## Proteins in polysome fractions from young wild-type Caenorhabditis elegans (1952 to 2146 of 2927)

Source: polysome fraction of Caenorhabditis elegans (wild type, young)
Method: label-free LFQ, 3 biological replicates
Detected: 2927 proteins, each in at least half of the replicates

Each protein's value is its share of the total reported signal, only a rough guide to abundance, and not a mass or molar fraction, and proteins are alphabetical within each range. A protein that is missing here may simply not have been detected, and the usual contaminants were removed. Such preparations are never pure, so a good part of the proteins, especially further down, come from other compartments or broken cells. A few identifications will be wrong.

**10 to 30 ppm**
Acyl-CoA synthetase 7 (acs-7) [Q17577]
Anaphase-promoting complex subunit 4-like WD40 domain-containing protein (aipl-1) [O17939]
Aldehyde dehydrogenase domain-containing protein (alh-12) [Q7Z1Q2]
Probable actin-related protein 2/3 complex subunit 4 (arx-6) [P58798]
Peptidase A1 domain-containing protein (asp-13) [Q22972]
Autophagy-related protein 5 (atg-5) [Q3V5I7]
Bifunctional purine biosynthesis protein ATIC (atic-1) [Q95QQ4]
U3 small nucleolar RNA-associated protein 18 homolog (B0280.9) [P42000]
Tubulin beta chain (ben-1) [Q18817]
Bestrophin homolog 14 (best-14) [Q19978]
Sensitive to high expression protein 9, mitochondrial (C01H6.8) [A5JYT3]
Uncharacterized GTP-binding protein C02F5.3 (C02F5.3) [P34280]
SRF-dependent transcription regulation-associated protein (C03H5.3) [O16657]
Probable phosphorylase b kinase regulatory subunit alpha (C14B9.8) [P34335]
Probable U3 small nucleolar RNA-associated protein 11 (C16C10.2) [Q09462]
DeHydrogenases, Short chain (C30G12.2) [Q09486]
Glycoprotein-N-acetylgalactosamine 3-beta-galactosyltransferase 1 (C38H2.2) [Q18515]
Chitin-binding type-2 domain-containing protein (C39D10.7) [Q18529]
MFS domain-containing protein (C42C1.8) [A3QMB7]
Putative endoplasmic reticulum metallopeptidase 1-B (C44B7.11) [Q18600]
Uncharacterized protein C45G9.5 (C45G9.5) [Q09278]
Mitochondrial import inner membrane translocase subunit tim-22 (C47G2.3) [Q9NAQ9]
Uncharacterized protein C48B4.10 (C48B4.10) [P34364]
GOST seven transmembrane domain-containing protein (C52B9.4) [Q22938]
plant cystathionine gamma-synthase (cbl-1) [O02215]
Conserved Cysteine/Glycine domain protein (ccg-1) [Q9NA39]
poly(A)-specific ribonuclease (ccr-4) [Q8I4B4]
Chromo domain-containing protein (cec-5) [Q19973]
Ras-related protein ced-10 (ced-10/rac-2) [Q03206]
Uncharacterized protein (CELE_F10E7.6) [Q19303]
DeHydrogenases, Short chain (CELE_F20G2.2) [Q93545]
Copper transport protein (CELE_F27C1.2) [P91284]
Phosphatidylglycerophosphatase and protein-tyrosine phosphatase 1 (CELE_F28C6.8) [I2HA91]
Letm1 RBD domain-containing protein (CELE_F30F8.9) [Q95QI1]
SGNH_hydro domain-containing protein (CELE_F36A2.9) [P90862]
NADAR domain-containing protein (CELE_F40F8.11) [H2L297]
LisH domain-containing protein (CELE_F46B6.5) [Q7YTV3]
Protein-tyrosine-phosphatase (CELE_F47B3.1) [O01555]
CHK kinase-like domain-containing protein (CELE_F49C12.7) [Q27GQ5]
Protein KRI1 homolog (CELE_F54C9.9) [Q20760]
DUF19 domain-containing protein (CELE_F55B11.3) [O17893]
Midasin (CELE_F55F10.1) [L8E6W9]
MOSC domain-containing protein (CELE_F56A11.5) [O44517]
Dentin sialophosphoprotein-like (CELE_F56D5.6) [I2HAJ8]
Breast cancer type 2 susceptibility protein homolog (CELE_K01H12.4) [Q21105]
Uncharacterized protein (CELE_K08F4.5) [Q21354]
Transmembrane protein 245 (CELE_M01F1.4) [Q5CZ47]
FAD-dependent oxidoreductase domain-containing protein 1 (CELE_M04B2.4) [Q21504]
Domain of unknown function WSN domain-containing protein (CELE_M70.1) [O45187]
Myb-binding protein 1A-like protein (CELE_R02F2.7) [Q21649]
Glycosyl hydrolase family 63 C-terminal domain-containing protein (CELE_R03E9.2) [Q21662]
EGF-like domain-containing protein (CELE_R09H10.5) [Q21884]
EF-hand domain-containing protein (CELE_T03F1.11) [P91423]
Ectonucleotide pyrophosphatase/phosphodiesterase family member 6 (CELE_T03G6.3) [Q22129]
Solute carrier family 12 member 9 (CELE_T04B8.5) [O44846]
EF-hand domain-containing protein (CELE_T04F3.4) [Q22159]
Torsin-1B (CELE_T09B4.2) [O02163]
RING-type domain-containing protein (CELE_T20F5.6) [P91482]
THO complex subunit 2 (CELE_T21B10.3) [Q22624]
Aminotransferase class I/classII large domain-containing protein (CELE_T25B9.1) [Q22768]
60S ribosomal export protein NMD3 (CELE_T25G3.3) [Q22792]
Delta(3,5)-Delta(2,4)-dienoyl-CoA isomerase, mitochondrial (CELE_Y25C1A.13) [Q9TYL2]
ABC1 atypical kinase-like domain-containing protein (CELE_Y32H12A.7) [Q9N534]
DUF1014-domain-containing protein (CELE_Y41D4B.11) [Q95Y11]
Uncharacterized protein (CELE_Y53F4A.2) [Q9NAC9]
SHSP domain-containing protein (CELE_Y55F3BR.6) [Q9N350]
Peptidase M20 dimerisation domain-containing protein (CELE_Y71H2AM.11) [Q9BL46]
RNA helicase (CELE_Y94H6A.5) [Q688Z3]
Phosphatidylinositol 4-kinase type 2 (CELE_ZC8.6) [Q23083]
T20D4.11-like domain-containing protein (CELE_ZK105.1) [Q965Z4]
Ceramide kinase 1 (cerk-1) [Q9TZI1]
Cysteine and histidine-rich domain-containing protein 1 (chp-1) [G5EEI8]
C-type LECtin (clec-63) [O45444]
Nematode cuticle collagen N-terminal domain-containing protein (col-98) [O17805]
Ubiquinone biosynthesis monooxygenase COQ6, mitochondrial (coq-6) [O01884]
Cytochrome OXidase assembly protein (cox-18) [Q9N356]
Cleavage stimulation factor 50 kDa subunit (cpf-1) [Q19864]
RRM domain-containing protein (cpf-2) [O45577]
Choline/carnitine acyltransferase domain-containing protein (cpt-5) [G5EG54]
COP9 signalosome complex subunit 2 (csn-2) [O01422]
Casein kinase I gamma (csnk-1) [Q8WQ99]
Cytochrome c oxidase subunit 1 (ctc-1) [P24893]
P-type Cu(+) transporter (cua-1) [G5EE14]
Peptidyl-prolyl cis-trans isomerase 6 (cyn-6) [P52014]
Phosphatidylinositol 3,4,5-trisphosphate 3-phosphatase and dual-specificity protein phosphatase daf-18 (daf-18) [G5EE01]
N-alpha-acetyltransferase daf-31 (daf-31) [O61219]
Small ribosomal subunit protein mS29 (dap-3) [G5EFC8]
CUB-like domain-containing protein (dct-17) [Q52GX8]
D-aspartate oxidase 2 (ddo-2) [Q19564]
NAD(P)-binding protein (dhs-12) [G5EG13]
Glutathione-independent glyoxalase DJR-1.1 (djr-1.1) [P90994]
Microsomal triglyceride transfer protein homolog (dsc-4) [G5ECG7]
FHA domain-containing protein (edc-4) [Q8ITV7]
Equilibrative nucleoside transporter 1 (ent-1) [G5EDJ3]
ENhancer of Uncoordination (enu-3.5) [Q9XWV9]
Probable phosphoserine aminotransferase (F26H9.5) [P91856]
Probable phosphomannomutase (F52B11.2) [Q9XUE6]
Delta(9)-fatty-acid desaturase fat-5 (fat-5) [G5ED44]
K Homology domain-containing protein (fubl-2) [Q7Z145]
RNA-binding protein FUS (fust-1) [Q18265]
RRM domain-containing protein (grld-1) [H2KYB8]
glutathione transferase (gst-35) [Q8T7Z3]
glutathione transferase (gst-39) [Q9NAB0]
GYF domain-containing protein gyf-1 (gyf-1) [Q09237]
HAlF transporter (PGP related) (haf-7) [Q9U275]
Beta-hexosaminidase A (hex-1) [Q22492]
Structural maintenance of chromosomes protein 1 (him-1) [O01789]
Ig-like domain-containing protein (him-4) [A0A4V0IK01]
FACT complex subunit SSRP1-A (hmg-4) [P41848]
Maestro heat-like repeat-containing protein family member 1 homolog (hpo-27) [K8ERU3]
PB1 domain-containing protein (hpo-35) [Q93726]
Argonaute protein hrde-1 (hrde-1) [Q09249]
Peptidase S26 domain-containing protein (immp-2) [U4PRD7]
Integrator complex subunit 1 RPB2-binding domain-containing protein (ints-1) [O01483]
SOSS complex subunit A homolog (ints-3) [W6RQY9]
InTestinal NeureXin-like (itx-1) [A0A078BPJ4]
K+/Cl-Cotransporter (kcc-2) [C0KDV0]
Casein kinase II subunit beta (kin-10) [P28548]
Fatty acid-binding protein homolog 1 (lbp-1) [Q20223]
Probable galaptin lec-8 (lec-8) [Q09610]
Transcription factor lin-26 (lin-26) [Q27355]
ELRR (Extracellular Leucine-Rich Repeat) ONly (lron-9) [O02329]
Sorting nexin lst-4 (lst-4) [Q8I4E2]
Aminopeptidase ltah-1.1 (ltah-1.1) [G5EFT4]
LYSozyme (lys-8) [Q09975]
ACB domain-containing protein (maa-1) [Q9XTZ5]
alpha-1,2-Mannosidase (mans-1) [P90787]
Microtubule-associated protein homolog maph-1.1 (maph-1.1) [P91859]
K Homology domain-containing protein (mex-3) [Q95R07]
Mitochondrial Rho GTPase 1 (miro-1) [Q94263]
Putative thiosulfate sulfurtransferase mpst-1 (mpst-1) [O17730]
Large ribosomal subunit protein bL32m (mrpl-32) [Q04907]
Large ribosomal subunit protein bL35m (mrpl-35) [Q21454]
Small ribosomal subunit protein bS16m (mrps-16) [Q10129]
Mitochondrial Ribosomal Protein, Small (mrps-21) [Q9GYI2]
Small ribosomal subunit protein mS25 (mrps-25) [Q9N361]
Methionine synthase reductase (mtrr-1) [Q17574]
Metaxin-1 homolog (mtx-1) [O45503]
BET1 homolog (nbet-1) [G5EEU1]
B box-type domain-containing protein (nhl-2) [Q19818]
Neuropeptide-like peptides nlp-40 (nlp-40) [Q9N4D8]
NOmpA Homolog (Drosophila nompA: no mechanoreceptor potential A) (noah-1) [H2KZ73]
Nuclear pore complex protein 15 (npp-15) [P34343]
Nuclear pore complex protein npp-16 (npp-16) [Q7K6X4]
MS Related Protein (nssp-41) [Q9N3X4]
Nuclear RNA export factor 1 (nxf-1) [Q9XVS7]
PH domain-containing protein (obr-3) [G5EC19]
Permeability-Determining Transcription Factor (pdtf-1) [Q22806]
HMG box domain-containing protein (penr-1) [O16487]
Epimerase domain-containing protein (perm-1) [Q22090]
Probable prefoldin subunit 3 (pfd-3) [O18054]
Profilin-3 (pfn-3) [Q21193]
Multidrug resistance protein pgp-3 (pgp-3) [P34713]
GPI transamidase component PIG-S (pigs-1) [Q22496]
PhosphoLipase A2 Group (plag-15) [Q21515]
Pleiotropic regulator 1 (plrg-1) [G5EEL2]
Calponin-homology (CH) domain-containing protein (plst-1) [U4PBU8]
MIF4G domain-containing protein (pqn-27) [H2L2J6]
Peroxisomal biogenesis factor 3 (prx-3) [Q18028]
PUM-HD domain-containing protein (puf-9) [Q23191]
DNA polymerase (Q9NAH1)
Ras-related protein Rab-33 (rab-33) [Q20365]
Probable nuclear transport factor 2 (ran-4) [Q21735]
DRBM domain-containing protein (rde-4) [G5EBF5]
Probable rho GDP-dissociation inhibitor (rhi-1) [Q20496]
Regulator of microtubule dynamics protein 1 (rmd-3) [Q17510]
Piwi-like protein (sago-1) [A0A0T7CIX3]
Yeast SEC homolog (sec-24.2) [Q23368]
WD_REPEATS_REGION domain-containing protein (sec-31) [G5EFY6]
E3 ubiquitin-protein ligase hrd-1 (sel-11) [Q20798]
protein-histidine N-methyltransferase (set-27) [Q9BL48]
Sodium- and chloride-dependent betaine transporter (snf-3) [G5EBN9]
Sorting nexin-3 (snx-3) [Q9XW41]
L-serine deaminase (srdh-1) [Q21080]
Serrate RNA effector molecule homolog (srrt-1) [Q966L5]
Sperm-specific class P protein 9/11 (ssp-9) [Q23058]
Serine/threonine-protein phosphatase 2A regulatory subunit sur-6 (sur-6) [G5EDR3]
Putative syntaxin-2 (syx-2) [Q20574]
Transforming acid coiled-coil-containing protein 1 (tac-1) [G5ECG0]
Transmembrane 9 superfamily member (tag-123) [O17388]
Survival of motor neuron-related-splicing factor 30 (tdrd-3) [Q965Q9]
Tumor susceptibility gene 101 protein (tsg-101) [O76258]
UBC core domain-containing protein (ubc-6) [B1Q233]
Actin-binding lim zn-finger protein limatin involved in axon guidance (unc-115) [Q19240]
Uridine and thymidine phosphorylase (upp-1) [Q23588]
Vacuolar protein sorting-associated protein 35 (vps-35) [Q21053]
Vacuolar protein sorting-associated protein 45 (vps-45) [H2KYN0]
Serine/threonine-protein kinase VRK1 (vrk-1) [Q19848]
t-SNARE coiled-coil homology domain-containing protein (vti-1) [O18230]
E3 ubiquitin-protein ligase wwp-1 (wwp-1) [Q9N2Z7]
5'-3' exoribonuclease 2 homolog (xrn-2) [Q9U299]
E3 ubiquitin-protein ligase listerin (Y54E10A.11) [Q65XX2]
Putative 6-phosphogluconolactonase (Y57G11C.3) [O18229]
Ribosomal RNA-processing protein 7 homolog (ZC434.4) [Q23314]
C2H2-type domain-containing protein (znf-622) [Q18037]